**Bifunctional inhibitor/lipid-transfer protein/seed storage 2S albumin superfamily protein (At5g55450) in Arabidopsis thaliana**

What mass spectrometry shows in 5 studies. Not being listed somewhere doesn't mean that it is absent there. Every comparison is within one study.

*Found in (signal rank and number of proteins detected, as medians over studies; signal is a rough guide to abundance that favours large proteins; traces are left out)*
leaf — rank 2000 of 3300 (2 studies, 1700 to 2400)

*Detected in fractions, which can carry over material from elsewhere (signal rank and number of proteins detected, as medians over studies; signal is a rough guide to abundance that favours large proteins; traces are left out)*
leaf, apoplastic fluid — rank 100 of 1300 (1 study)

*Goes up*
pNHP1 line vs wild type, in leaves of 28-day-old Arabidopsis thaliana plants: 4.3x (n=3)
pNHP2 line vs wild type, in leaves of 28-day-old Arabidopsis thaliana plants: 5x (n=3)
cold acclimation vs non-acclimated, in apoplastic cell wall-associated proteins extracted with CaCl2 from rosettes of Arabidopsis thaliana accession Col-0: 6.5x (n=4)